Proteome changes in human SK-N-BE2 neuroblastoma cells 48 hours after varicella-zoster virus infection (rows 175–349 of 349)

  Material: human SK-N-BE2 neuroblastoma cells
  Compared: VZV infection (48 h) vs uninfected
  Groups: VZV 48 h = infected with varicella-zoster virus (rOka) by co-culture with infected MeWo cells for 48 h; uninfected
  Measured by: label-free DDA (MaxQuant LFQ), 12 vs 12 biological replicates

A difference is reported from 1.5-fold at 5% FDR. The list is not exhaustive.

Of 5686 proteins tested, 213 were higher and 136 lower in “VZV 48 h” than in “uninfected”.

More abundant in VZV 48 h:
gene	accession	protein name	factor	replicates agreeing
HEXIM1	O94992	Protein HEXIM1	1.9×	12/12
GTF2B	Q00403	Transcription initiation factor IIB	1.9×	12/12
RBIS	Q8N0T1	Ribosomal biogenesis factor	1.9×	10/10
SIRT1	Q96EB6	NAD-dependent protein deacetylase sirtuin-1	1.9×	12/12
NDFIP1	Q9BT67	NEDD4 family-interacting protein 1	1.9×	12/12
JMJD6	Q6NYC1	Bifunctional arginine demethylase and lysyl-hydroxylase JMJD6	1.9×	12/12
SPDL1	Q96EA4	Protein Spindly	1.9×	12/12
JUN	P05412	Transcription factor Jun	1.9×	12/12
NPAT	Q14207	Protein NPAT	1.9×	12/12
RIOK2	Q9BVS4	Serine/threonine-protein kinase RIO2	1.9×	4/4
ASB6	Q9NWX5	Ankyrin repeat and SOCS box protein 6	1.9×	8/8
IRF2BPL	Q9H1B7	Probable E3 ubiquitin-protein ligase IRF2BPL	1.9×	12/12
FAM118B	Q9BPY3	Protein FAM118B	1.9×	12/12
TBCC	Q15814	Tubulin-specific chaperone C	1.8×	12/12
ACBD5	Q5T8D3	Acyl-CoA-binding domain-containing protein 5	1.8×	11/12
DNAJB1	P25685	DnaJ homolog subfamily B member 1	1.8×	12/12
ASF1B	Q9NVP2	Histone chaperone ASF1B	1.8×	9/9
KIF18B	Q86Y91	Kinesin-like protein KIF18B	1.8×	12/12
TMF1	P82094	TATA element modulatory factor	1.8×	12/12
TRIM26	Q12899	Tripartite motif-containing protein 26	1.8×	12/12
TMEM41B	Q5BJD5	Transmembrane protein 41B	1.8×	12/12
TGS1	Q96RS0	Trimethylguanosine synthase	1.8×	12/12
SLAIN2	Q9P270	SLAIN motif-containing protein 2	1.8×	12/12
KPNA2	P52292	Importin subunit alpha-1	1.8×	12/12
ZBTB11	O95625	Zinc finger and BTB domain-containing protein 11	1.8×	11/12
HMGCS1	Q01581	Hydroxymethylglutaryl-CoA synthase, cytoplasmic	1.8×	12/12
METAP2	P50579	Methionine aminopeptidase 2	1.7×	12/12
PLK1	P53350	Serine/threonine-protein kinase PLK1	1.7×	12/12
USP37	Q86T82	Ubiquitin carboxyl-terminal hydrolase 37	1.7×	12/12
SHCBP1	Q8NEM2	SHC SH2 domain-binding protein 1	1.7×	12/12
ANLN	Q9NQW6	Anillin	1.7×	12/12
LARP4	Q71RC2	La-related protein 4	1.7×	12/12
ZNF593	O00488	Zinc finger protein 593	1.7×	12/12
IFIT5	Q13325	Interferon-induced protein with tetratricopeptide repeats 5	1.7×	12/12
LSM12	Q3MHD2	Protein LSM12	1.7×	12/12
PELO	Q9BRX2	Protein pelota homolog	1.7×	12/12
ZFAND5	O76080	AN1-type zinc finger protein 5	1.7×	10/10
CDC20	Q12834	Cell division cycle protein 20 homolog	1.7×	12/12
CKAP2L	Q8IYA6	Cytoskeleton-associated protein 2-like	1.7×	12/12
KDM3A	Q9Y4C1	Lysine-specific demethylase 3A	1.7×	12/12
SEC24A	O95486	Protein transport protein Sec24A	1.7×	12/12
CHKA	P35790	Choline kinase alpha	1.7×	12/12
HMMR	O75330	Hyaluronan mediated motility receptor	1.7×	12/12
PAPOLG	Q9BWT3	Poly(A) polymerase gamma	1.7×	6/6
HECTD1	Q9ULT8	E3 ubiquitin-protein ligase HECTD1	1.7×	12/12
INTS15	Q96N11	Integrator complex subunit 15	1.7×	8/8
PIAS4	Q8N2W9	E3 SUMO-protein ligase PIAS4	1.7×	8/8
DAGLB	Q8NCG7	Diacylglycerol lipase-beta	1.7×	6/7
JUNB	P17275	Transcription factor JunB	1.7×	11/12
IRF2BP1	Q8IU81	Interferon regulatory factor 2-binding protein 1	1.7×	12/12
SPATS2L	Q9NUQ6	SPATS2-like protein	1.7×	7/7
ARPC5L	Q9BPX5	Actin-related protein 2/3 complex subunit 5-like protein	1.7×	12/12
COG1	Q8WTW3	Conserved oligomeric Golgi complex subunit 1	1.7×	10/10
VCPIP1	Q96JH7	Deubiquitinating protein VCPIP1	1.7×	12/12
OVCA2	Q8WZ82	Esterase OVCA2	1.7×	11/11
KTI12	Q96EK9	Protein KTI12 homolog	1.7×	12/12
FZD7	O75084	Frizzled-7	1.7×	11/12
TJP2	Q9UDY2	Tight junction protein 2	1.6×	12/12
CLP1	Q92989	Polyribonucleotide 5'-hydroxyl-kinase Clp1	1.6×	11/12
FAM117B	Q6P1L5	Protein FAM117B	1.6×	5/5
ZNFX1	Q9P2E3	NFX1-type zinc finger-containing protein 1	1.6×	4/4
TK1	P04183	Thymidine kinase, cytosolic	1.6×	12/12
BAG3	O95817	BAG family molecular chaperone regulator 3	1.6×	12/12
PCLAF	Q15004	PCNA-associated factor	1.6×	12/12
SGO2	Q562F6	Shugoshin 2	1.6×	8/8
LRRC42	Q9Y546	Leucine-rich repeat-containing protein 42	1.6×	11/11
RNF113A	O15541	E3 ubiquitin-protein ligase RNF113A	1.6×	12/12
ASNS	P08243	Asparagine synthetase [glutamine-hydrolyzing]	1.6×	12/12
ZNF622	Q969S3	Cytoplasmic 60S subunit biogenesis factor ZNF622	1.6×	10/12
PDCD2	Q16342	Programmed cell death protein 2	1.6×	7/7
RANBP6	O60518	Ran-binding protein 6	1.6×	11/12
RYBP	Q8N488	RING1 and YY1-binding protein	1.6×	12/12
RTL5	Q5HYW3	Retrotransposon Gag-like protein 5	1.6×	7/8
LCMT2	O60294	tRNA wybutosine-synthesizing protein 4	1.6×	12/12
CALCOCO2	Q13137	Calcium-binding and coiled-coil domain-containing protein 2	1.6×	12/12
UCK2	Q9BZX2	Uridine-cytidine kinase 2	1.6×	12/12
FAR1	Q8WVX9	Fatty acyl-CoA reductase 1	1.6×	12/12
REL	Q04864	Proto-oncogene c-Rel	1.6×	12/12
MRFAP1	Q9Y605	MORF4 family-associated protein 1	1.6×	8/8
KIN	O60870	DNA/RNA-binding protein KIN17	1.6×	12/12
TRMT13	Q9NUP7	tRNA:m(4)X modification enzyme TRM13 homolog	1.6×	10/10
PNPLA2	Q96AD5	Patatin-like phospholipase domain-containing protein 2	1.6×	11/12
PRKCI	P41743	Protein kinase C iota type	1.6×	12/12
RIOK1	Q9BRS2	Serine/threonine-protein kinase RIO1	1.6×	12/12
DUSP11	O75319	RNA/RNP complex-1-interacting phosphatase	1.6×	8/11
ABHD17B	Q5VST6	Alpha/beta hydrolase domain-containing protein 17B	1.6×	12/12
RHEB	Q15382	GTP-binding protein Rheb	1.6×	12/12
CASP3	P42574	Caspase-3	1.6×	12/12
DCUN1D5	Q9BTE7	DCN1-like protein 5	1.6×	12/12
PLAA	Q9Y263	Phospholipase A-2-activating protein	1.6×	12/12
RAB11FIP1	Q6WKZ4	Rab11 family-interacting protein 1	1.5×	12/12
IPO7	O95373	Importin-7	1.5×	12/12
PUS3	Q9BZE2	tRNA pseudouridine(38/39) synthase	1.5×	12/12
MAP1A	P78559	Microtubule-associated protein 1A	1.5×	12/12
UBE2C	O00762	Ubiquitin-conjugating enzyme E2 C	1.5×	12/12
DNAJA1	P31689	DnaJ homolog subfamily A member 1	1.5×	12/12
ZCCHC7	Q8N3Z6	Zinc finger CCHC domain-containing protein 7	1.5×	4/4
MACO1	Q8N5G2	Macoilin	1.5×	12/12
FHIP2A	Q5W0V3	FHF complex subunit HOOK interacting protein 2A	1.5×	11/12
NDRG4	Q9ULP0	Protein NDRG4	1.5×	10/10
ALG2	Q9H553	Alpha-1,3/1,6-mannosyltransferase ALG2	1.5×	12/12
SOX11	P35716	Transcription factor SOX-11	1.5×	12/12
MYCBP	Q99417	c-Myc-binding protein	1.5×	11/12
SBDS	Q9Y3A5	Ribosome maturation protein SBDS	1.5×	12/12
ORC6	Q9Y5N6	Origin recognition complex subunit 6	1.5×	12/12
ARL1	P40616	ADP-ribosylation factor-like protein 1	1.5×	12/12
ABCD3	P28288	ATP-binding cassette sub-family D member 3	1.5×	12/12
CCDC82	Q8N4S0	Coiled-coil domain-containing protein 82	1.5×	10/12
DNAJA2	O60884	DnaJ homolog subfamily A member 2	1.5×	12/12
ARF6	P62330	ADP-ribosylation factor 6	1.5×	12/12
KDM5B	Q9UGL1	Lysine-specific demethylase 5B	1.5×	12/12
TSR3	Q9UJK0	18S rRNA aminocarboxypropyltransferase	1.5×	8/9
CCNT2	O60583	Cyclin-T2	1.5×	11/12
RMC1	Q96DM3	Regulator of MON1-CCZ1 complex	1.5×	11/12
KCTD5	Q9NXV2	BTB/POZ domain-containing protein KCTD5	1.5×	11/11
STIM2	Q9P246	Stromal interaction molecule 2	1.5×	10/10
CDC123	O75794	Translation initiation factor eIF2 assembly protein	1.5×	11/11
ANKRD50	Q9ULJ7	Ankyrin repeat domain-containing protein 50	1.5×	10/10
S100A11	P31949	Protein S100-A11	1.5×	11/12
SMG8	Q8ND04	Nonsense-mediated mRNA decay factor SMG8	1.5×	12/12

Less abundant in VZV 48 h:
gene name	accession	description	factor	replicates agreeing
CIZ1	Q9ULV3	Cip1-interacting zinc finger protein	1.6×	11/12
SDHAF4	Q5VUM1	Succinate dehydrogenase assembly factor 4, mitochondrial	1.6×	8/8
CNTN1	Q12860	Contactin-1	1.6×	12/12
GPR50	Q13585	Melatonin-related receptor	1.6×	12/12
ZKSCAN1	P17029	Zinc finger protein with KRAB and SCAN domains 1	1.6×	5/5
SUMO1	P63165	Small ubiquitin-related modifier 1	1.6×	12/12
PAM	P19021	Peptidyl-glycine alpha-amidating monooxygenase	1.6×	8/8
ACAD10	Q6JQN1	Acyl-CoA dehydrogenase family member 10	1.6×	12/12
CENPB	P07199	Major centromere autoantigen B	1.6×	12/12
MRPL57	Q9BQC6	Large ribosomal subunit protein mL63	1.6×	8/9
PHF23	Q9BUL5	PHD finger protein 23	1.6×	7/7
SORBS2	O94875	Sorbin and SH3 domain-containing protein 2	1.6×	12/12
COLEC11	Q9BWP8	Collectin-11	1.6×	12/12
PNPLA6	Q8IY17	Patatin-like phospholipase domain-containing protein 6	1.6×	11/12
ZNF687	Q8N1G0	Zinc finger protein 687	1.6×	12/12
APBA2	Q99767	Amyloid-beta A4 precursor protein-binding family A member 2	1.6×	10/11
PDLIM3	Q53GG5	PDZ and LIM domain protein 3	1.6×	12/12
RBM42	Q9BTD8	RNA-binding protein 42	1.6×	12/12
DDR2	Q16832	Discoidin domain-containing receptor 2	1.6×	12/12
NCAM1	P13591	Neural cell adhesion molecule 1	1.6×	12/12
TASOR	Q9UK61	Protein TASOR	1.6×	12/12
SUGP2	Q8IX01	SURP and G-patch domain-containing protein 2	1.6×	12/12
HNRNPH2	P55795	Heterogeneous nuclear ribonucleoprotein H2	1.6×	12/12
COX17	Q14061	Cytochrome c oxidase copper chaperone	1.6×	12/12
FRMD3	A2A2Y4	FERM domain-containing protein 3	1.6×	8/10
PHLDB1	Q86UU1	Pleckstrin homology-like domain family B member 1	1.6×	12/12
PCGF6	Q9BYE7	Polycomb group RING finger protein 6	1.6×	9/11
SEZ6L2	Q6UXD5	Seizure 6-like protein 2	1.6×	11/12
NFIX	Q14938	Nuclear factor 1 X-type	1.6×	11/12
DBH	P09172	Dopamine beta-hydroxylase	1.6×	3/3
SCG2	P13521	Secretogranin-2	1.6×	12/12
AMOTL1	Q8IY63	Angiomotin-like protein 1	1.6×	9/12
MYT1	Q01538	Myelin transcription factor 1	1.6×	12/12
ZMYND8	Q9ULU4	MYND-type zinc finger-containing chromatin reader ZMYND8	1.6×	12/12
TMEM132A	Q24JP5	Transmembrane protein 132A	1.6×	12/12
TMEM120A	Q9BXJ8	Transmembrane protein 120A	1.5×	5/6
NSMCE2	Q96MF7	E3 SUMO-protein ligase NSE2	1.5×	7/7
CENPH	Q9H3R5	Centromere protein H	1.5×	12/12
PLCB1	Q9NQ66	1-phosphatidylinositol 4,5-bisphosphate phosphodiesterase beta-1	1.5×	12/12
SCAF1	Q9H7N4	Splicing factor, arginine/serine-rich 19	1.5×	12/12
CACNA2D2	Q9NY47	Voltage-dependent calcium channel subunit alpha-2/delta-2	1.5×	6/7
AFF4	Q9UHB7	AF4/FMR2 family member 4	1.5×	12/12
KANSL3	Q9P2N6	KAT8 regulatory NSL complex subunit 3	1.5×	12/12
ODF2	Q5BJF6	Outer dense fiber protein 2	1.5×	6/6
B2M	P61769	Beta-2-microglobulin	1.5×	12/12
TRIQK	Q629K1	Triple QxxK/R motif-containing protein	1.5×	7/9
PTGFRN	Q9P2B2	Prostaglandin F2 receptor negative regulator	1.5×	12/12
GAL	P22466	Galanin peptides	1.5×	12/12
CETN2	P41208	Centrin-2	1.5×	11/11
SLC30A9	Q6PML9	Proton-coupled zinc antiporter SLC30A9, mitochondrial	1.5×	12/12
NSMCE4A	Q9NXX6	Non-structural maintenance of chromosomes element 4 homolog A	1.5×	11/11
TMX4	Q9H1E5	Thioredoxin-related transmembrane protein 4	1.5×	12/12
PWWP3A	Q2TAK8	PWWP domain-containing DNA repair factor 3A	1.5×	11/11
ZCRB1	Q8TBF4	Zinc finger CCHC-type and RNA-binding motif-containing protein 1	1.5×	11/12
MAOA	P21397	Amine oxidase [flavin-containing] A	1.5×	12/12